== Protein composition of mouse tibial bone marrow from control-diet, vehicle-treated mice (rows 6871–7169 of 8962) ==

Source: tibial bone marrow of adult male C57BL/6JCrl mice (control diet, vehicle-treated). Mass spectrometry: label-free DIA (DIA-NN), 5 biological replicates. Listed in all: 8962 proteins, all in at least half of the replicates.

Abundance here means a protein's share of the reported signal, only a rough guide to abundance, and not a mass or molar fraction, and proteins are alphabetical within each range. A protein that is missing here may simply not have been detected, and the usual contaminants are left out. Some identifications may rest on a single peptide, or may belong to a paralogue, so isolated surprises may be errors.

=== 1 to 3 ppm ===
2700097O09Rik, RIKEN cDNA 2700097O09 gene
5031439G07Rik, RIKEN cDNA 5031439G07 gene
9930111J21Rik1, RIKEN cDNA 9930111J21 gene 1
Abca1, Phospholipid-transporting ATPase ABCA1
Abcc3, ATP-binding cassette sub-family C member 3
Abcc9, ATP-binding cassette sub-family C member 9
Abhd17a, Alpha/beta hydrolase domain-containing protein 17A
Acbd6, Acyl-CoA-binding domain-containing protein 6
Aff1, AF4/FMR2 family, member 1
Agap1, ArfGAP with GTPase domain, ankyrin repeat and PH domain 1
AI182371, Expressed sequence AI182371
Aim2, Interferon-inducible protein AIM2
Akirin2, Akirin-2
Akt3, RAC-gamma serine/threonine-protein kinase
Alg8, Dolichyl pyrophosphate Glc1Man9GlcNAc2 alpha-1,3-glucosyltransferase
Anapc16, Anaphase-promoting complex subunit 16
Ap5b1, AP-5 complex subunit beta-1
Apoc2, Apolipoprotein C-II
Arhgap10, Rho GTPase-activating protein 10
Arpin, Arpin
Arsk, Arylsulfatase K
Asb3, Ankyrin repeat and SOCS box protein 3
Atp9b, Phospholipid-transporting ATPase
B3glct, Beta-1,3-glucosyltransferase
B4galt7, Beta-1,4-galactosyltransferase 7
Bag3, BAG family molecular chaperone regulator 3
Bbln, Bublin coiled-coil protein
Bckdhb, 2-oxoisovalerate dehydrogenase subunit beta, mitochondrial
Bet1l, BET1-like protein
Blk, Tyrosine-protein kinase Blk
Brca1, Breast cancer type 1 susceptibility protein homolog
Brf1, Transcription factor IIIB 90 kDa subunit
Brip1, Fanconi anemia group J protein homolog
Camk2b, calcium/calmodulin-dependent protein kinase
Cant1, Soluble calcium-activated nucleotidase 1
Cbfa2t2, Protein CBFA2T2
Ccdc117, Coiled-coil domain-containing protein 117
Ccdc127, Coiled-coil domain-containing protein 127
Ccdc71l, Coiled-coil domain containing 71 like
Ccnt2, Cyclin-T2
Cd2, T-cell surface antigen CD2
Cd200r1, Cell surface glycoprotein CD200 receptor 1
Cd300ld3, CMRF35-like molecule 3
Cd300lg, CMRF35-like molecule 9
Cd302, CD302 antigen
Cdc20, Cell division cycle protein 20 homolog
Cdc37l1, Hsp90 co-chaperone Cdc37-like 1
Cdc42ep1, Cdc42 effector protein 1
Cdk12, Cyclin-dependent kinase 12
Cdk5rap2, CDK5 regulatory subunit-associated protein 2
Cdr2l, Cerebellar degeneration-related protein 2-like
Cenpm, Centromere protein M
Cenpn, Centromere protein N
Cep120, Centrosomal protein of 120 kDa
Cep152, Centrosomal protein of 152 kDa
Cep85, Centrosomal protein of 85 kDa
Cfap418, Cilia- and flagella-associated protein 418
Chchd4, Mitochondrial intermembrane space import and assembly protein 40
Chka, Choline kinase alpha
Chpf2, Hexosyltransferase
Chst13, Carbohydrate sulfotransferase
Ckap2l, Cytoskeleton-associated protein 2-like
Cnnm4, Metal transporter CNNM4
Cobll1, Cordon-bleu protein-like 1
Col5a2, Collagen alpha-2(V) chain
Comp, Cartilage oligomeric matrix protein
Crtc1, CREB-regulated transcription coactivator 1
Csrp3, Cysteine and glycine-rich protein 3
Ctsf, Cathepsin F
Cyp2d22, Cytochrome P450
Dennd1b, DENN domain-containing protein 1B
Dennd1c, DENN domain-containing protein 1C
Dennd3, DENN domain-containing protein 3
Dip2c, Dip2c protein
Dolpp1, Dolichyldiphosphatase 1
Dpcd, Protein DPCD
Ecd, Protein ecdysoneless homolog
Efemp1, EGF-containing fibulin-like extracellular matrix protein 1
Elovl5, Very long chain fatty acid elongase 5
Enah, ENAH actin regulator
Eps8, Epidermal growth factor receptor kinase substrate 8
Exoc6b, Exocyst complex component 6B
Fam120c, Constitutive coactivator of PPAR-gamma-like protein 2
Fam76a, Protein FAM76A
Fanca, Fanconi anemia group A protein homolog
Fars2, Phenylalanine--tRNA ligase, mitochondrial
Fbln1, Fibulin-1
Fcer2, Low affinity immunoglobulin epsilon Fc receptor
Fcf1, rRNA-processing protein FCF1 homolog
Fem1b, Protein fem-1 homolog B
Fez2, Fasciculation and elongation protein zeta-2
Flcn, Folliculin
Fyttd1, UAP56-interacting factor
Galnt4, Polypeptide N-acetylgalactosaminyltransferase 4
Gcsh, Glycine cleavage system H protein, mitochondrial
Gemin8, Gem-associated protein 8
Gen1, Flap endonuclease GEN homolog 1
Ggcx, Vitamin K-dependent gamma-carboxylase
Haspin, Serine/threonine-protein kinase haspin
Haus7, HAUS augmin-like complex subunit 7
Hgfac, Hepatocyte growth factor activator serine protease
Hps5, BLOC-2 complex member HPS5
Hs6st1, Heparan-sulfate 6-O-sulfotransferase 1
Hspa12b, Heat shock 70 kDa protein 12B
Hspb8, Heat shock protein beta-8
Hus1, Checkpoint protein HUS1
Icam4, Intercellular adhesion molecule 4
Ifit1bl2, Interferon induced protein with tetratricopeptide repeats 1B like 2
Ift140, Intraflagellar transport protein 140 homolog
Igfals, Insulin-like growth factor-binding protein complex acid labile subunit
Ighv7-1, Immunoglobulin heavy variable 7-1
Igkv13-84, Immunoglobulin kappa chain variable 13-84
Igkv8-28, Immunoglobulin kappa variable 8-28
Igkv8-30, Immunoglobulin kappa chain variable 8-30
Ikzf5, Zinc finger protein Pegasus
Ing3, Inhibitor of growth protein 3
Ints6l, Integrator complex subunit 6-like
Itpkb, Kinase
Jtb, Protein JTB
Kbtbd7, Kelch repeat and BTB (POZ) domain containing 7
Kcnj5, G protein-activated inward rectifier potassium channel 4
Kdm1b, Lysine-specific histone demethylase 1B
Kif13a, Kinesin family member 13A
Kif16b, Kinesin family member 16B
Kif18b, Kinesin-like protein KIF18B
Klhl42, Kelch-like protein 42
Kmt2c, Histone-lysine N-methyltransferase 2C
Kptn, KICSTOR complex protein kaptin
L1cam, L1 cell adhesion molecule
Leng1, Leukocyte receptor cluster member 1 homolog
Lepr, Leptin receptor
Lpcat4, Lysophospholipid acyltransferase LPCAT4
Lss, Lanosterol synthase
Maco1, Macoilin
Map2k5, Dual specificity mitogen-activated protein kinase kinase 5
Map3k1, Mitogen-activated protein kinase kinase kinase 1
Map3k11, Mitogen-activated protein kinase kinase kinase 11
Mapk12, Mitogen-activated protein kinase 12
Mapk8ip3, C-Jun-amino-terminal kinase-interacting protein 3
Mapre3, Microtubule-associated protein RP/EB family member 3
Mast3, Microtubule-associated serine/threonine-protein kinase 3
Mbtd1, MBT domain-containing protein 1
Mctp2, Multiple C2 and transmembrane domain-containing protein 2
Med21, Mediator of RNA polymerase II transcription subunit 21
Med25, Mediator of RNA polymerase II transcription subunit 25
Med31, Mediator of RNA polymerase II transcription subunit 31
Mef2c, Myocyte-specific enhancer factor 2C
Mex3d, RNA-binding protein MEX3D
Mical3, [F-actin]-monooxygenase MICAL3
Mief1, Mitochondrial dynamics protein MID51
Mkrn1, E3 ubiquitin-protein ligase makorin-1
Mlf2, Myeloid leukemia factor 2
Mnat1, CDK-activating kinase assembly factor MAT1
Mocs2, Molybdopterin synthase catalytic subunit
Mon1a, Vacuolar fusion protein MON1 homolog A
Mpl, Myeloproliferative leukemia virus oncogene
Mrpl20, Large ribosomal subunit protein bL20m
Mrpl33, Large ribosomal subunit protein bL33m
Mrpl35, Large ribosomal subunit protein bL35m
Mrpl42, Large ribosomal subunit protein mL42
Msantd2, Myb/SANT-like DNA-binding domain-containing protein 2
Msl2, E3 ubiquitin-protein ligase MSL2
Msr1, Macrophage scavenger receptor types I and II
Mtbp, Mdm2-binding protein
Mxd1, Max dimerization protein 1
Nadsyn1, Glutamine-dependent NAD(+) synthetase
Narf, Nuclear prelamin A recognition factor
Ncor2, Nuclear receptor co-repressor 2
Ndst1, Bifunctional heparan sulfate N-deacetylase/N-sulfotransferase 1
Ndufaf5, Arginine-hydroxylase NDUFAF5, mitochondrial
Nfatc3, Nuclear factor of activated T-cells c3 isoform IB-deltaXa
Nfkbia, NF-kappa-B inhibitor alpha
Nrap, Nebulin-related-anchoring protein
Nsun6, tRNA (cytosine(72)-C(5))-methyltransferase NSUN6
Oasl2, 2'-5'-oligoadenylate synthase-like protein 2
Ogg1, N-glycosylase/DNA lyase
Ormdl2, ORM1-like protein 2
P2rx7, P2X purinoceptor 7
Pacsin3, Protein kinase C and casein kinase II substrate protein 3
Pank2, Pantothenate kinase 2, mitochondrial
Pank3, Pantothenate kinase 3
Pet100, Protein PET100 homolog, mitochondrial
Pex1, Peroxisomal ATPase PEX1
Phactr2, Phosphatase and actin regulator
Phospho2, Pyridoxal phosphate phosphatase PHOSPHO2
Pias2, E3 SUMO-protein ligase PIAS2
Pign, GPI ethanolamine phosphate transferase 1
Pigo, GPI ethanolamine phosphate transferase 3, catalytic subunit
Pik3r6, Phosphoinositide 3-kinase regulatory subunit 6
Pira2, Paired-Ig-like receptor A2
Pknox1, Homeobox protein PKNOX1
Plxnd1, Plexin-D1
Pnpla8, Calcium-independent phospholipase A2-gamma
Polr2m, DNA-directed RNA polymerase II subunit GRINL1A
Polr3g, DNA-directed RNA polymerase III subunit RPC7
Ppm1d, Protein phosphatase 1D
Ppp2r5b, Serine/threonine-protein phosphatase 2A 56 kDa regulatory subunit beta isoform
Prdm2, PR domain containing 2, with ZNF domain
Prmt6, Protein arginine N-methyltransferase 6
Prune2, Protein prune homolog 2
Q3U6N9, UPF0488 protein C8orf33 homolog
Q5EBG8, Uncharacterized protein C1orf50 homolog
Q8VE95, UPF0598 protein C8orf82 homolog
Q91WD4, UPF0415 protein C7orf25 homolog
Rab11fip5, RAB11 family interacting protein 5 (class I)
Rab34, Ras-related protein Rab-34
Rabepk, Rab9 effector protein with kelch motifs
Rapgef2, Rap guanine nucleotide exchange factor 2
Rbfa, Putative ribosome-binding factor A, mitochondrial
Rbms2, RNA-binding motif, single-stranded-interacting protein 2
Rgs12, Regulator of G-protein signaling 12
Rilpl1, RILP-like protein 1
Rnf126, E3 ubiquitin-protein ligase RNF126
Rogdi, Protein rogdi homolog
Rttn, Rotatin
Rusc1, AP-4 complex accessory subunit RUSC1
Saraf, Store-operated calcium entry-associated regulatory factor
Scd1, Acyl-CoA desaturase 1
Scn4b, Sodium channel regulatory subunit beta-4
Scnm1, Sodium channel modifier 1
Sco2, Protein SCO2 homolog, mitochondrial
Sec22a, Vesicle-trafficking protein SEC22a
Sh3bp5l, SH3 domain-binding protein 5-like
Sharpin, Sharpin
Shprh, E3 ubiquitin-protein ligase SHPRH
Sipa1l1, Signal-induced proliferation-associated 1-like protein 1
Sirpb1b, Signal-regulatory protein beta 1B
Ska3, SKA complex subunit 3
Slamf7, SLAM family member 7
Slc17a5, Sialin
Slc22a3, Solute carrier family 22 member 3
Slc25a19, Mitochondrial thiamine pyrophosphate carrier
Slc25a39, Mitochondrial glutathione transporter SLC25A39
Slc39a10, Zinc transporter ZIP10
Slc6a4, Sodium-dependent serotonin transporter
Slc6a6, Sodium- and chloride-dependent taurine transporter
Slc8a1, Sodium/calcium exchanger 1
Smcr8, Guanine nucleotide exchange protein SMCR8
Smdt1, Essential MCU regulator, mitochondrial
Smug1, Single-strand selective monofunctional uracil DNA glycosylase
Sntb1, Beta-1-syntrophin
Snx33, Sorting nexin-33
Sp3, Transcription factor Sp3
Spns1, Protein spinster homolog 1
Spryd3, SPRY domain containing 3
Stard3, StAR-related lipid transfer protein 3
Stard3nl, STARD3 N-terminal-like protein
Stard4, StAR-related lipid transfer protein 4
Stk25, Serine/threonine-protein kinase 25
Strada, STE20-related kinase adapter protein alpha
Stx3, Syntaxin-3
Sugp2, SURP and G-patch domain-containing protein 2
Supt20h, Transcription factor SPT20 homolog
Tanc1, Protein TANC1
Tango6, Transport and Golgi organization protein 6 homolog
Tbc1d7, TBC1 domain family member 7
Tex264, Testis-expressed protein 264 homolog
Tgfbrap1, Transforming growth factor-beta receptor-associated protein 1
Tgoln1, Trans-Golgi network integral membrane protein 1
Thnsl2, Threonine synthase-like 2
Timd4, T-cell immunoglobulin and mucin domain-containing protein 4
Tle4, Transducin-like enhancer protein 4
Tmem115, Transmembrane protein 115
Tmem164, Transmembrane protein 164
Tmem68, DGAT1/2-independent enzyme synthesizing storage lipids
Tnn, Tenascin-N
Tnrc6a, Trinucleotide repeat-containing gene 6A protein
Tnrc6c, Trinucleotide repeat-containing gene 6C protein
Trim27, Zinc finger protein RFP
Trim34a, E3 ubiquitin-protein ligase TRIM34A
Trpm7, Transient receptor potential cation channel subfamily M member 7
Tspan31, Tetraspanin-31
Tspan33, Tetraspanin-33
Tsr3, 18S rRNA aminocarboxypropyltransferase
Txnl4a, Thioredoxin-like protein 4A
Ubap1, Ubiquitin-associated protein 1
Ulk3, Serine/threonine-protein kinase ULK3
Unc119b, Protein unc-119 homolog B
Urm1, Ubiquitin-related modifier 1
Usp1, Ubiquitin carboxyl-terminal hydrolase 1
Usp11, Ubiquitin carboxyl-terminal hydrolase 11
Vamp4, Vesicle-associated membrane protein 4
Wdr20, WD repeat domain 20
Wdr62, WD repeat-containing protein 62
Wdr89, WD repeat-containing protein 89
Wdtc1, WD and tetratricopeptide repeats protein 1
Xirp1, Xin actin-binding repeat containing 1
Xirp2, Xin actin-binding repeat-containing protein 2
Yif1a, Protein YIF1A
Yrdc, Threonylcarbamoyl-AMP synthase
Zbtb11, Zinc finger and BTB domain-containing protein 11
Zbtb2, Zinc finger and BTB domain containing 2
Zdhhc5, Palmitoyltransferase ZDHHC5
Zmat2, Zinc finger matrin-type protein 2
Znf131, Zinc finger protein 131
Znf143, Zinc finger protein 143
Znf524, Zinc finger protein 524
Znf574, Zinc finger protein 574
Znf865, Zinc finger protein 865